**Mini-chromosome maintenance complex-binding protein (CG3430), Drosophila melanogaster [Q9VM60]**

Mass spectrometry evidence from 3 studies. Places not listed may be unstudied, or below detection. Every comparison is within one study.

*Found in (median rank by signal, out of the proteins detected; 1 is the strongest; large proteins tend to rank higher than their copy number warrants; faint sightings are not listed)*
- prepupa: no. 1300 of 6900 (1 study)
- preblastoderm embryo extract: no. 780 of 2500 (1 study)
- S2R+ cells: no. 1800 of 4200 (1 study)
- larva: no. 2800 of 5000 (1 study)